# COL12A1 Collagen type XII alpha 1 chain in Equus caballus

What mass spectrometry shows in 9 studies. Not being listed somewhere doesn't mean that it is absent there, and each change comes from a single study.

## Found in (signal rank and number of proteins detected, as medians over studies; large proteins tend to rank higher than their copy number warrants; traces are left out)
common digital extensor tendon; #27 of 3800 (1 study)
deep digital flexor tendon; #34 of 3900 (1 study)
superficial digital flexor tendon; #44 of 4600 (1 study)
dental pulp; #100 of 880 (1 study)
articular cartilage; #270 of 3000 (1 study)
myofibroblasts; #1200 of 3200 (1 study)
endometrium; #1000 of 2000 (1 study)
right ventricle; #1600 of 4600 (1 study)
right atrium; #1700 of 4800 (1 study)
left atrium; #1600 of 3500 (2 studies, 1300 to 1900)
left ventricle; #2800 of 4500 (1 study)

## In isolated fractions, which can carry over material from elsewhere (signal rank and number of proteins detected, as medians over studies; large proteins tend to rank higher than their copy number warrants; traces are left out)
superficial digital flexor tendon, fascicles; #2 of 230 (1 study)
superficial digital flexor tendon, interfascicular matrix; #8 of 370 (1 study)
myofibroblasts, culture medium; #15 of 610 (1 study)
co-culture, culture medium; #65 of 600 (1 study)
blood plasma, depleted of abundant proteins; #170 of 930 (1 study)

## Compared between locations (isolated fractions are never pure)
deep digital flexor tendon vs common digital extensor tendon, in Equus caballus: 1.9× lower (n=19)
superficial digital flexor tendon vs common digital extensor tendon, in Equus caballus: 2.6× lower (n=19)